## Escherichia coli ibpA – Small heat shock protein IbpA

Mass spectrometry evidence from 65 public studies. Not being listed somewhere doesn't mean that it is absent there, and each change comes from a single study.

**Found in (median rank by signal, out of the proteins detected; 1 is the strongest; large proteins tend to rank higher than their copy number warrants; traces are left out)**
cultured cells (Escherichia coli with Piromyces finnis)	no. 90 of 1600 (1 study)
cultured cells (Escherichia coli with Escherichia virus T7)	no. 340 of 2700 (1 study)
cultured cells	no. 760 of 1900 (52 studies, middle half 510 to 960)
cultured cells (Escherichia coli with Escherichia phage hildybeyeler)	no. 880 of 2400 (1 study)
cultured cells (Escherichia coli with Eggerthella lenta)	no. 710 of 1300 (1 study)
biofilm	no. 1100 of 2100 (2 studies)

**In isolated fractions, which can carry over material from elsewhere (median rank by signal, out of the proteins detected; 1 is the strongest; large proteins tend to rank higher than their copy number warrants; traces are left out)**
cultured cells, inclusion bodies	no. 45 of 1100 (1 study)
cultured cells, soluble fraction	no. 160 of 2100 (1 study)
cultured cells, insoluble fraction	no. 250 of 2000 (2 studies, 66 to 440)
cultured cells, membranes	no. 290 of 1300 (1 study)

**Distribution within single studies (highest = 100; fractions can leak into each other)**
fractions of cultured cells: Tris/SDS-soluble fraction 100

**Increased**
Escherichia coli MG1655 cells grown in LB | dnaKJ deletion vs wild type | 51x (n=2)
Escherichia coli MG1655 cells grown in LB | dnaKJ and lon deletion vs wild type | 70x (n=2)
Escherichia coli BW25113 cultures carrying the pMW118 vector | ssrA deletion vs wild type, both with pMW118 vector | 1.6x (n=3)
Escherichia coli K-12 cells | editing-deficient IleRS vs wild-type IleRS, both with clpB deletion and no added amino acid | 2.5x (n=4)
Escherichia coli K-12 cells | editing-deficient IleRS vs wild-type IleRS, both with clpB deletion and valine added | 8.9x (n=4)
Escherichia coli K-12 cells | editing-deficient IleRS vs wild-type IleRS, both with clpB deletion and norvaline added | 3.6x (n=4)
Escherichia coli K-12 cells | valine added vs no addition, editing-deficient IleRS with clpB deletion | 3.4x (n=4); this study has 3 more such comparisons
Escherichia coli K-12 MG1655 cells grown in Gutnick minimal medium and nitrogen-starved for 24 h | hfq deletion vs wild type | 1.7x (n=3)
Escherichia coli K-12 MG1655 cultures | 5x rnpA49 amplification vs rnpA49 parent, both at 40 C | 3.2x (n=2)
Escherichia coli ATCC 25922 cultures in LB medium | recA deletion vs wild type, both treated with ciprofloxacin | 1.5x (n=6)
Escherichia coli clinical isolate FI10 cultures in LB medium | recA deletion vs wild type, both treated with ciprofloxacin | 1.7x (n=6)
Escherichia coli BW25113 cells grown anaerobically in LB with nitrate | tusA deletion vs wild type | 1.7x (n=3)
Escherichia coli BW25113 cells grown anaerobically in LB with nitrate | mnmA deletion vs wild type | 2.1x (n=3)
Escherichia coli BLR(DE3) cells grown in Luria Bertani broth | stationary phase (22 h) vs exponential phase (3 h) | 7.8x (n=5)
human SNU-C5 colorectal cancer cells | EPEC-1 infection (2 h) vs uninfected | 21x (n=2)
human SNU-C5 colorectal cancer cells | EPEC-2 infection (2 h) vs uninfected | 16x (n=2)
human SNU-C5 colorectal cancer cells | EPEC-1 TirAA infection (2 h) vs uninfected | 25x (n=2)

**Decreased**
Escherichia coli MG1655 cultures | ssrA deletion vs wild type, mid-log in LB | 1.8x (n=3)
extraintestinal pathogenic Escherichia coli strain UTI89 grown in LB to mid-log phase | miaA deletion vs wild type | 1.7x (n=3)
Escherichia coli ATCC 25922 cells grown in LB to early stationary phase | corramycin (0.125x MIC) vs DMSO | 1.7x (n=4)
engineered formatotrophic Escherichia coli K4 strains | evolved K4Me1 vs K4e parental strain | 3.7x (n=3)
engineered formatotrophic Escherichia coli K4 strains | evolved K4Me2 vs K4e parental strain | 5.3x (n=3)
soluble fraction of E. coli delta metC cells grown in minimal medium to stationary phase | Resc4 expression vs natural metC expression | 3.3x (n=3)

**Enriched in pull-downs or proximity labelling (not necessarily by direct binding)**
anti-FLAG pull-downs of peptidisc-reconstituted membrane proteome from Escherichia coli K-12 cells | SecY-SPA pull-down vs control pull-down | 12x (n=3)
pull-downs from Escherichia coli MG1655 lysate with immobilized DXPS-ABP 1 adducts | DXPS-ABP 1 adduct pull-down vs biotin control | 6.7x (n=3, technical repeats)

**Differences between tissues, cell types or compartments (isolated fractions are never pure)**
Escherichia coli K-12 MG1655 cells grown in LB to early stationary phase | Tris/SDS-soluble fraction vs Tris-soluble fraction | quantified only in SDS-soluble (n=3)
Escherichia coli cultured cells | outer membrane vesicles vs parent whole bacteria | quantified only in OMVs (n=3)